## Ar4, LD24696p in Drosophila melanogaster

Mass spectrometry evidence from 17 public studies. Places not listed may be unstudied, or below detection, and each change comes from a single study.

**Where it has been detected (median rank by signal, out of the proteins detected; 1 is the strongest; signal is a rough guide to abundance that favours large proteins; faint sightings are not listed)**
* S2R+ cells; no. 290 of 4200 (1 study)
* head; no. 590 of 5300 (3 studies, 490 to 1000)
* prepupa; no. 900 of 6900 (1 study)
* S2 cells (Drosophila melanogaster with Cricket paralysis virus); no. 520 of 1400 (1 study)
* S2 cells; no. 520 of 1400 (1 study)
* midgut; no. 670 of 1400 (3 studies, 650 to 960)
* testis; no. 1600 of 5700 (1 study)
* male accessory gland; no. 990 of 1500 (1 study)
* larva; no. 2000 of 5100 (2 studies, 1500 to 2500)
* flight muscle; no. 1400 of 2200 (1 study)

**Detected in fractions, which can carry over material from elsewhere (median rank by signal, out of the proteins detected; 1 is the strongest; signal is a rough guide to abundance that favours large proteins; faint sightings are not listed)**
* L2-4 cells, cytoplasm; no. 350 of 3300 (1 study)
* L2-4 cells, membranes; no. 570 of 3900 (1 study)
* L2-4 cells, soluble nuclear extract; no. 750 of 3800 (1 study)
* L2-4 cells, chromatin; no. 870 of 3400 (1 study)

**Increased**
* P. entomophila infection (6 h) vs uninfected — dissected guts of adult male Drosophila melanogaster — 1.9x (n=5)
* P. entomophila infection (16 h) vs uninfected — dissected guts of adult male Drosophila melanogaster — 2.1x (n=5)
* P. entomophila infection (16 h) vs uninfected — dissected guts of adult female Drosophila melanogaster — 1.7x (n=5)

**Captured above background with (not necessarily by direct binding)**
* H2A.Z-FlagHA pull-down vs control pull-down — anti-FLAG pull-downs from Drosophila melanogaster ovaries — quantified only in H2A.Z bait (n=3)

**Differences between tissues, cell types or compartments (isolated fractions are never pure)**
* jump muscle vs flight muscle — Drosophila melanogaster — 1.5x higher (n=2)